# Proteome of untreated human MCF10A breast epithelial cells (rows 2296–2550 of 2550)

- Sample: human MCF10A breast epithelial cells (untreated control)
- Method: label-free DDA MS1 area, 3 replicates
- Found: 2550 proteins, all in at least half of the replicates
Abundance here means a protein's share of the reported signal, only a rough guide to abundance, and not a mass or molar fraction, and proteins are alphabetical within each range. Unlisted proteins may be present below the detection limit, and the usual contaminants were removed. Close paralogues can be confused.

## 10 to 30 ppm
- ABCF3
- ABHD10
- ACOT8
- ACTBL2
- ACTR1B
- AGR2
- AK6
- AKAP8L
- AKT1S1
- ALG2
- AP3D1
- AP3S1
- ARMC6
- ARMT1
- ASMTL
- ASXL3
- ATP4A
- ATP6V1F
- ATP6V1H
- ATXN10
- BAG5
- BLMH
- BUD31
- CBR3
- CCDC59
- CD276
- CDK11A
- CDK5RAP3
- CEP170
- CHLSN
- CHMP1B
- CHRAC1
- CIAO2B
- CISD1
- CMBL
- CMTR1
- CNNM4
- COX7A2L
- CPSF1
- CPSF2
- CSK
- CTBP1
- CTNNBL1
- CTSA
- CUL4A
- DCTPP1
- DDX19A
- DES
- DHODH
- DHTKD1
- DNAJB6
- DNAJC10
- DNAJC2
- DYNLL2
- ECHDC1
- EGFR
- ERLEC1
- EXOSC10
- FAR1
- FBP2
- FHOD1
- FLYWCH2
- FOXK1
- GATAD2B
- GCLM
- GDPD3
- GPAA1
- GPR89B
- GSPT2
- GSTZ1
- H2AX
- HACD2
- HAT1
- HCFC2
- HDDC2
- HEXA
- HM13
- HRAS
- HSPBP1
- HTATSF1
- IDE
- ITPK1
- KIF24
- KLC2
- KPNA1
- KPNA4
- LACTB
- LGALS3BP
- LNPK
- LRATD2
- LRSAM1
- LSM14A
- LSS
- MACROD1
- MAGED2
- MAN2B1
- MBD2
- MCMBP
- MLF2
- MMUT
- MRPL46
- MRPL54
- MRPS25
- MRPS26
- MTCH1
- MTCL3
- MYH1
- NAA25
- NCAPH
- NDUFC2
- NDUFS6
- NGDN
- NOL10
- NOL9
- NOM1
- NR2C2AP
- NT5C2
- NTMT1
- NUBP2
- NUFIP2
- NUP133
- NUP85
- OCLN
- OGA
- OTUD5
- PARN
- PDS5B
- PDZD11
- PHF6
- PIGS
- PLRG1
- PLS1
- POLE3
- POLR1C
- POLR1D
- POLR2H
- PPCS
- PPP1R8
- PPP2R1B
- PRKAR2B
- PRKCD
- PRP4K
- PSMG1
- PTTG1IP
- RAB1C
- RAB8A
- RABGGTB
- RABL3
- RAP2C
- RBM10
- RBM34
- RNMT
- ROCK2
- RRP1B
- RRP7A
- RRP8
- RSL24D1
- RTF2
- SAR1B
- SDF2
- SDF4
- SDSL
- SEC11A
- SEC23B
- SERPINB8
- SLC12A2
- SLC35A4
- SLC7A2
- SLK
- SMAP1
- SMPD4
- SOAT1
- SORBS2
- SRP19
- SRSF4
- STX12
- STX5
- STX6
- SUMO3
- SURF6
- SYAP1
- SYNJ2BP
- TAGLN
- TARS2
- TARS3
- TBCD
- TERF2IP
- TFAP2C
- THOC3
- THOC5
- TIMM10
- TIPRL
- TK1
- TMUB1
- TOP2A
- TPBG
- TPM2
- UBE2Z
- UBR7
- UHRF1
- UQCC2
- VPS45
- VRK1
- VTI1B
- XRCC1
- YKT6
- ZC3HC1
- ZNF326
- ZW10

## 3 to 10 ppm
- ACAP2
- ACTR10
- AGO2
- ATP6AP1
- BAG2
- BOLA1
- CD2BP2
- CIAO1
- COMMD3
- CRELD2
- CSNK2A2
- CTCF
- DCAF7
- DDX19B
- DEGS1
- DNAJB12
- DNAJB2
- DPP7
- ECSIT
- ENY2
- GOLGA2
- IQGAP3
- ITGB5
- L1RE1
- LMF2
- MARCKSL1
- MICOS13
- MPG
- NAPG
- NOMO1
- PSPH
- PWP2
- RAB3D
- RAB6D
- RBM12B
- RBMXL3
- RPRD1A
- RRAS2
- SELENOI
- SMARCB1
- STK10
- TFF3
- THOC6
- TMED4
- UBR5
- ZC3H18